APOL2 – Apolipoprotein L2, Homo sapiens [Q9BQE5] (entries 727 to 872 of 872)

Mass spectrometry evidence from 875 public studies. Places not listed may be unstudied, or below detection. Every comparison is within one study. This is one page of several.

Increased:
palbociclib 6 days vs 2 days — human RPE1 cells arrested in G1 with palbociclib — 1.5× (n=3)
palbociclib alone (enlarged) vs palbociclib plus Torin1 for 6 days — human RPE1 cells arrested in G1 with palbociclib — 2.5× (n=3)
enlarged cells vs contact-inhibited cells, both in palbociclib for 6 days — human RPE1 cells arrested in G1 with palbociclib — 1.9× (n=3)
heterozygous USP7 knockout vs wild type, differentiated — human SH-SY5Y neuroblastoma cells — 1.8× (n=3)
differentiated vs undifferentiated, wild type — human SH-SY5Y neuroblastoma cells — 4.2× (n=3)
retinoic acid in 10% FBS for 6 days vs undifferentiated — human SH-SY5Y neuroblastoma cells — 5.2× (n=3)
retinoic acid then retinoic acid plus TPA in 10% FBS for 6 days vs undifferentiated — human SH-SY5Y neuroblastoma cells — 3.3× (n=3)
retinoic acid in 3% FBS for 6 days vs undifferentiated — human SH-SY5Y neuroblastoma cells — 3.2× (n=3)
retinoic acid then retinoic acid plus TPA in 3% FBS for 6 days vs undifferentiated — human SH-SY5Y neuroblastoma cells — 2.8× (n=3)
differentiation for 10 days vs undifferentiated, wild type — human SH-SY5Y neuroblastoma cells — 4.3× (n=3)
8 weeks of resistance training vs before training, type II fibers — pooled type II muscle fibers from skeletal muscle of women — 1.8× (n=12)
3D culture vs 2D culture — human SK-HEP-1 hepatocellular carcinoma cells — 2.7× (n=4)
MPP8 knockout vs non-targeting control — human SK-N-BE2 neuroblastoma cells expressing Cas9 — quantified only in MPP8 knockout (n=3)
West Nile virus infection vs mock — human SK-N-SH neuroblastoma cells — 1.9× (n=3)
500 nM decitabine vs untreated — human SKOV3-IP1 ovarian cancer cells — 1.5× (n=3)
IFNγ priming vs no priming, both infected with EPEC-0 for 2 h — human SNU-C5 colorectal cancer cells — 3.6× (n=2)
IFNγ priming vs no priming, both infected with EPEC-1 for 2 h — human SNU-C5 colorectal cancer cells — 3.5× (n=2)
hypoxia vs normoxia, both at pH 6.4 — human SW1222 colorectal cancer cells — 2× (n=3)
acidic pH 6.4 vs pH 7.4, both in hypoxia — human SW1222 colorectal cancer cells — 1.7× (n=3)
Semliki Forest virus infection vs mock — human THP-1 cells — 6.8× (n=4)
interferon alpha (10 ng/mL, 16 h) vs untreated — human THP-1 monocytic cells — 1.6× (n=3)
LPS (100 ng/ml, 8 h) vs unstimulated — PMA-differentiated human THP-1 cells expressing dCas9-KRAB (CRISPRi) — 2× (n=6)
40 nM bis-HTE-dd-cGAMP for 18 h vs untreated — human THP-1 monocytic cells — 7.1× (n=4)
heat-inactivated MVA (12 h) vs mock-infected (12 h) — PMA-differentiated human THP-1 macrophages — 2.6× (n=2)
M1 polarisation (IFN-γ and LPS) vs unpolarised M0 — serum-free conditioned medium from PMA-differentiated human THP-1 macrophages — quantified only in M1 (n=3)
LPS + IFNγ (48 h) vs PBS control — PMA-differentiated human THP-1 macrophages — 14× (n=4)
M1-like polarization (IFN-gamma + LPS) vs M0 macrophages — PMA-differentiated human THP-1 macrophages — 5.5× (n=3)
tRNALeu(TAA) transfection vs no tRNA, both with 100 nM camptothecin — human TOV-112D ovarian cancer cells treated with transfection reagent — 7.9× (n=3)
2% DMSO vs N2B27 medium without DMSO — human naive pluripotent stem cells differentiated in 2D culture toward trophectoderm — 4.3×
BAP1 overexpression vs control — trophoblast organoids derived from human trophoblast stem cells — 3.6× (n=3)
IFN-γ (24 h) vs untreated control at 24 h — human U-2 OS osteosarcoma cells — 6.2× (n=3)
prostratin vs untreated — human U937 promonocytic cells — 1.3× (n=3)
laminar shear stress vs static — human umbilical vein endothelial cells (HUVEC) cultured under flow or static conditions — 1.9× (n=4)
laminar vs oscillatory shear stress — human umbilical vein endothelial cells (HUVEC) cultured under flow or static conditions — 2.1× (n=4)
stage T2-T3 grade 3 vs stage Ta grade 1 tumours — urothelial bladder cancer tissue from patients — 4.4× (n=6)
aging vs control — human WI-38 fibroblast cells — 2.8×

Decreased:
22Rv1 prostate cancer cells vs benign RWPE-1 cells, both in MEM — human 22Rv1 prostate cancer cells vs human RWPE-1 benign prostate epithelial cells — quantified only in RWPE-1 MEM (n=3)
dBET6-resistant vs parental — human A1847 ovarian cancer cells — 9× (n=4)
thalidomide-degrader-resistant vs parental — human A1847 ovarian cancer cells — 5.9× (n=4)
CR-1-31-B (10 nM, 36 h) vs DMSO — BRAF-inhibitor-resistant human A375R melanoma cells selected with PLX4032 — 1.9× (n=4)
SARS-CoV-2 infection vs mock — primary human brain astrocytes cultured from healthy cortical tissue — 1.6× (n=3)
HIV-1 and SARS-CoV-2 co-infection vs mock — primary human brain astrocytes cultured from healthy cortical tissue — 2.3× (n=3)
cortical organoids (IDMA medium) vs undifferentiated iPSCs — 10-week cortical organoids differentiated from human induced pluripotent stem cells vs human induced pluripotent stem cells (UCLiOO017-A-1 line) — 2.8× (n=3)
Torin vs DMSO — cultured human cells (FamC set) — 1.5× (n=4)
embryoid bodies vs iPSCs — embryoid bodies differentiated from human hi12 iPSCs vs human hi12 induced pluripotent stem cells — 2.1× (n=3)
polychromatophilic stage vs late basophilic stage — FACS-sorted erythroid cells from in vitro differentiation of human CD34+ hematopoietic stem and progenitor cells — 1.5× (n=4)
STIL vs FOXJ1-negative epithelium — laser-microdissected epithelial cells from human fallopian tube lesions and high-grade serous carcinoma — 1.8× (n=8)
CB039 (24 h) vs DMSO — human HCT-116 colon cancer cells — 1.7× (n=4)
COX6B1 knockout vs wild type — human HEK293 cells — 1.5× (n=3)
FBXO31 D334N vs wild-type FBXO31, both induced with Shield-1 for 12 h — FBXO31-knockout human HEK293T cells carrying Shield-1-inducible DD-FLAG-FBXO31 — 1.7× (n=3)
HNF4A DNA-binding domain deletion vs wild type, at day 16 — immature hepatocytes (day 16 of differentiation) derived from human embryonic stem cells — quantified only in Day 16 WT (n=4)
day 1 vs day 0 of neuronal differentiation — H9 human embryonic stem cells differentiating into induced neurons by NGN2 induction — 2× (n=2)
day 2 vs day 0 of neuronal differentiation — H9 human embryonic stem cells differentiating into induced neurons by NGN2 induction — 2.7× (n=2)
day 4 vs day 0 of neuronal differentiation — H9 human embryonic stem cells differentiating into induced neurons by NGN2 induction — 5.7× (n=2)
day 6 vs day 0 of neuronal differentiation — H9 human embryonic stem cells differentiating into induced neurons by NGN2 induction — 5.2× (n=2); this study has 3 more such comparisons
day 7 of neuronal induction vs undifferentiated iPSCs — human iPSC-derived cells carrying doxycycline-inducible NGN2, cultured feeder-free — quantified only in iPSC (n=3)
iPSC 201B7 vs parental dermal fibroblasts — human induced pluripotent stem cells 201B7 vs human dermal fibroblasts HDF1388 in culture — 4× (n=3)
day 3 of neuronal differentiation vs undifferentiated iPSCs — human KOLF2.1J iPSCs differentiated into neurons in culture — 12× (n=5)
day 7 of neuronal differentiation vs undifferentiated iPSCs — human KOLF2.1J iPSCs differentiated into neurons in culture — quantified only in day 0 (n=5)
day 10 of neuronal differentiation vs undifferentiated iPSCs — human KOLF2.1J iPSCs differentiated into neurons in culture — quantified only in day 0 (n=5)
day 21 of neuronal differentiation vs undifferentiated iPSCs — human KOLF2.1J iPSCs differentiated into neurons in culture — 6.9× (n=5)
day 28 of neuronal differentiation vs undifferentiated iPSCs — human KOLF2.1J iPSCs differentiated into neurons in culture — 8.9× (n=5)
day 4 of differentiation vs day 0 iPSCs — human Ff-I01 iPSCs differentiated into hepatocyte-like cells in 2D culture — 9.6× (n=2)
day 7 of differentiation vs day 0 iPSCs — human Ff-I01 iPSCs differentiated into hepatocyte-like cells in 2D culture — 7.7× (n=3)
day 9 of differentiation vs day 0 iPSCs — human Ff-I01 iPSCs differentiated into hepatocyte-like cells in 2D culture — 7.6× (n=3)
day 11 of differentiation vs day 0 iPSCs — human Ff-I01 iPSCs differentiated into hepatocyte-like cells in 2D culture — 5.2× (n=3)
day 13 of differentiation vs day 0 iPSCs — human Ff-I01 iPSCs differentiated into hepatocyte-like cells in 2D culture — 2.3× (n=3)
RNF19B activation vs non-targeting control, both after CTL019 CAR-T cells — human JeKo-1 mantle cell lymphoma cells with CRISPR activation — 5.7× (n=3)
chronic BRAF-inhibitor resistant vs parental, both DMSO-treated — human K029A melanoma cells — 3.2× (n=3)
CDS2 knockout vs control sgRNA — human K562 leukemia cells — 1.7× (n=4)
differentiation day 1 (24 h) vs proliferating myoblasts (day -1) — immortalized human KM155C25 skeletal muscle satellite cells — 1.5× (n=3)
differentiation day 2 (48 h) vs proliferating myoblasts (day -1) — immortalized human KM155C25 skeletal muscle satellite cells — 1.7× (n=3)
differentiation day 3 (72 h) vs proliferating myoblasts (day -1) — immortalized human KM155C25 skeletal muscle satellite cells — 1.5× (n=3)
M2a vs M1 polarization, both in 2D culture — human macrophages cultured on type I collagen — 6.6× (n=2)
long-term estrogen-deprived (LTED) vs parental, both serum-starved and unstimulated — human MCF7 breast cancer cells — 1.6× (n=3)
tamoxifen-resistant (TAMR) vs parental, both serum-starved and unstimulated — human MCF7 breast cancer cells — 1.9× (n=3)
long-term estrogen-deprived (LTED) cells in their own estrogen-free medium vs parental cells in normal medium — human MCF7 breast cancer cells — 1.8× (n=3)
long-term estrogen deprivation vs parental regular medium — human MCF7 breast cancer cells — 2.4× (n=3)
WEHI-092 (10 µM, 24 h) vs DMSO — human MDA-MB-231 breast cancer cells — 1.6× (n=5)
WEHI-092 (24 h) vs DMSO — human MDA-MB-231 breast cancer cells — 1.6× (n=5)
M2a (M-CSF, then IL-4 and IL-13) vs M1 (GM-CSF, then LPS and IFN-γ) — primary human monocyte-derived macrophages differentiated in vitro from blood CD14+ monocytes — 28× (n=4)
M2c (M-CSF, then IL-10) vs M1 (GM-CSF, then LPS and IFN-γ) — primary human monocyte-derived macrophages differentiated in vitro from blood CD14+ monocytes — 24× (n=4)
doxycycline-induced CDS2 knockout vs DMSO vehicle — human MP41 uveal melanoma cells expressing Cas9 with a doxycycline-inducible CDS2 sgRNA — 1.3× (n=3)
ALKAL2 with lorlatinib vs ALKAL2 alone, 24 h — human NB1 neuroblastoma cells — 1.4× (n=2)
CDS2 knockout vs control sgRNA — human NCI-H2030 lung cancer cells — 1.8× (n=4)
signet ring carcinoma cells vs non-cancerous epithelial cells — laser-microdissected cells from formalin-fixed prostate tissue of a patient with signet ring cell carcinoma — 2.4× (n=3)
JNJ-64619178 plus indisulam (96 h) vs DMSO — human PSN1 pancreatic cancer cells — 1.9× (n=8)
STAU1 knockdown vs control — human RD embryonal rhabdomyosarcoma cells — 2.2× (n=3)
48 h after enzymatic dissociation vs undissociated monolayer — human induced pluripotent stem cell-derived retinal pigment epithelium monolayers — 1.4× (n=3)
KSFM vs MEM culture medium in RWPE-1 cells — human RWPE-1 benign prostate epithelial cells — 6.1× (n=3)
CDS2 knockout vs control sgRNA — human SK-MEL-2 melanoma cells — 1.6× (n=4)
synovial sarcoma vs undifferentiated pleomorphic sarcoma — formalin-fixed paraffin-embedded soft tissue sarcoma tumours from patients — 2.3× (n=8)
2-bromopalmitate vs DMSO vehicle — PMA-differentiated human THP-1 macrophages stimulated with LPS and IFNγ for 3 h — 1.6× (n=3)
fucoidan (50 µg/ml) vs no fucoidan, both M1-like polarized — PMA-differentiated human THP-1 macrophages — 1.8× (n=3)
10 µM ALGERNON (72 h) vs untreated — human U251 glioblastoma cells — 1.8× (n=3)

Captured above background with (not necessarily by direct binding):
3xFLAG-AMBRA1 pull-down vs 3xFLAG alone — anti-FLAG pull-downs from human BT-12 atypical teratoid rhabdoid tumor cells — 2.1× (n=5)
GFP-ERCC1 R156W pull-down vs GFP alone, untreated — anti-GFP pull-downs from human ERCC1-deficient cells expressing GFP constructs — 3.2× (n=4)
GFP-ERCC1 R156W pull-down vs GFP alone, after UV — anti-GFP pull-downs from human ERCC1-deficient cells expressing GFP constructs — 2.9× (n=4)
RPN11-tag pull-down vs untagged wild-type control, both crosslinked — streptavidin pull-downs from human HCT116 cells — quantified only in RPN11 bait (n=2)
AGT-Mi-expressing cells vs untransfected cells, anti-AGT pull-down — anti-AGT immunoprecipitates from human HEK293 cells — 2.6× (n=3)
SH-SZT2 pull-down (starved) vs SH-GFP pull-down — anti-Strep pull-downs from human HEK293 Flp-In T-REx cells inducibly expressing SH-tagged bait — quantified only in SZT2 starved (n=6)
SLC12A6 pull-down vs GFP-SH control pull-down — Strep-Tactin pull-downs from human HEK293 cells with doxycycline-induced tagged protein expression — 3× (n=2)
SLC6A8 wild-type pull-down vs GFP alone — Strep-Tactin pull-downs from human HEK293 Jump-In cells expressing Strep-HA tagged bait — 9.2× (n=2)
APEX2-SEC12 vs APEX2 alone, in TECPR2 mutant cells — human 293T cells expressing APEX2 alone or APEX2-tagged ER exit site components — quantified only in MUT SEC12 (n=4)
GPER1-APEX2 proximity labelling vs APEX2-NES control — streptavidin pull-downs of biotinylated proteins from human HEK293T cells transiently expressing APEX2 fusion proteins — 3.1× (n=3)
GPER1-APEX2 with estradiol vs APEX2-NES control — streptavidin pull-downs of biotinylated proteins from human HEK293T cells transiently expressing APEX2 fusion proteins — 2.8× (n=3)
EMC1-myc (Bpa variants) pull-down vs empty vector control — anti-myc pull-downs from human HEK293T cells — quantified only in EMC1-myc Bpa (n=4)
TurboID-TMEM120A vs TurboID-NES — streptavidin pull-downs from ER membrane fractions of human HEK293T cells treated with oleic acid — 5.7× (n=3)
AFG3L2-His pull-down vs cells without His-tagged bait — anti-His pull-downs from human HEK293T Flp-In T-REx cells after DSP cross-linking and digitonin lysis — 2.3× (n=4)
POU5F1B-HA pull-down vs GFP control — anti-HA pull-downs from human HT29 colorectal cancer cells with doxycycline-induced transgene — 2.2× (n=3)
pac-17-HDHA probe with UV vs without UV — primary human M2 macrophages differentiated from monocytes with M-CSF, probe pull-downs — 7.7× (n=3)
673A-MA probe pull-down vs DMSO no-probe control — streptavidin pull-downs from human cells with doxycycline-induced NRAS Q61R expression after 14 days of senescence induction — 14× (n=4)
probe 1 vs Navtemadlin alone without probe — streptavidin-enriched proteins from human SJSA-1 cells photo-crosslinked with clickable probes — quantified only in Probe 1 (n=4)
probe 2 vs Navtemadlin alone without probe — streptavidin-enriched proteins from human SJSA-1 cells photo-crosslinked with clickable probes — quantified only in Probe 2 (n=4)
OB-b3 probe (1 µM) vs null probe (20 µM) — biotin-azide Neutravidin pull-downs of photo-crosslinked probe-labelled proteins from human SJSA-1 cells — quantified only in OB-b3 probe (n=4)
OP-1 probe (10 µM) vs null probe (20 µM) — biotin-azide Neutravidin pull-downs of photo-crosslinked probe-labelled proteins from human SJSA-1 cells — quantified only in OP-1 probe (n=4)
PP-2 probe (5 µM) vs null probe (20 µM) — biotin-azide Neutravidin pull-downs of photo-crosslinked probe-labelled proteins from human SJSA-1 cells — quantified only in PP-2 probe (n=4)
OB-b3 probe vs parent compound OB-b alone — streptavidin-type (NeutrAvidin) enrichment of probe-labelled proteins from human SJSA-1 cells — quantified only in probe (n=4)
probe PP-2 vs parent compound without probe — biotin-neutravidin enrichments of photo-crosslinked, clicked proteins from human SJSA-1 osteosarcoma cells — quantified only in probe (n=4)
GFP-VPS4a pull-down vs GFP control pull-down — anti-GFP pull-downs from human U2OS cells — quantified only in VPS4a bait (n=3)
Rab3b-APEX2 pull-down vs NES-APEX2 pull-down — streptavidin pull-downs of biotinylated proteins from human umbilical vein endothelial cells (HUVEC) — 4.7× (n=3)

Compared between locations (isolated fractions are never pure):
primary adipocytes vs stromal vascular fraction — Homo sapiens — 2.4× higher (n=7)
density fraction 4 (endo-lysosomal-enriched EVs) vs fraction 1 (plasma membrane-enriched EVs) — extracellular vesicles isolated by density gradient from postmortem brain tissue of individuals with Alzheimer's disease — 2.7× higher (n=8)
membrane/organelle fraction vs cytosol, resting cells — Homo sapiens CD4+ T cells — 2.5× higher (n=3)
fibroblastic foci vs IPF alveoli — laser-capture microdissected formalin-fixed lung tissue from humans — 2.1× lower (n=12)
fibroblasts vs iPSCs — Homo sapiens — 4.2× higher (n=3)
foreskin fibroblasts vs H9 embryonic stem cells — Homo sapiens — 3× higher (n=3)
foreskin fibroblasts vs HS980 embryonic stem cells — Homo sapiens — 2.5× higher (n=3)
nuclear vs cytoplasmic fraction, mock-infected — Homo sapiens foreskin fibroblasts — 5.6× lower (n=3)
plasma membrane vs crude membrane in HBMEC/ciB cells — Homo sapiens HBMEC/ciB cells — 1.6× lower (n=3)
plasma membrane vs crude membrane in hCMEC/D3 cells — Homo sapiens hCMEC/D3 cells — 1.7× lower (n=3)
immortalized HCMEC/D3 cells vs primary HBMVEC — Homo sapiens — 1.6× lower (n=3)
microsomes vs cell lysate — human HEK293T cells expressing cleavable epitope-tagged REEP5 — 1.8× higher (n=3)
microsomes vs cell lysate — human HEK293T cells expressing cleavable epitope-tagged SEC61b — 1.7× higher (n=3)
HepG2 cells vs PH5CH hepatocytes — Homo sapiens — 2.3× lower (n=3)
HT-29 cells vs iPSCs — Homo sapiens — 1.4× lower (n=3)
HUVECs vs iPSCs — Homo sapiens — 10× higher (n=3)
liver sinusoidal endothelial cells vs hepatocytes — Homo sapiens — 2.7× lower (n=3)
islets vs exocrine tissue, non-pregnant — Homo sapiens — 1.8× higher (n=6)
SCC-25 cells vs HSC-6 cells — Homo sapiens — 6.1× higher (n=3)
fibroblast-like synoviocytes vs mesenchymal stromal cells — Homo sapiens — 2.1× lower (n=5)
whole adipose tissue vs stromal vascular fraction — Homo sapiens — 2× higher (n=7)

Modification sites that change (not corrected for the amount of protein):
K193 ubiquitylation (GlyGly on lysine) (Q9BQE5): atrial fibrillation vs sinus rhythm — left atrial appendage tissue of patients undergoing cardiac valve surgery — 1.8× higher (n=3)
S250 phosphorylation (Q9BQE5): cisplatin for 24 h vs untreated, V5-CT45 cells — human OVCAR5 ovarian cancer cells — quantified only in CT45 cisplatin 24h (n=4)
S250 phosphorylation (Q9BQE5): DYRK1B-SFB overexpression (doxycycline, 36 h) vs DYRK1B control line — human RPE1 epithelial cells — 2.1× lower (n=2)
T208 phosphorylation (Q9BQE5): 10% serum (10 min) vs untreated — human HepG2 cells — 23× higher (n=4)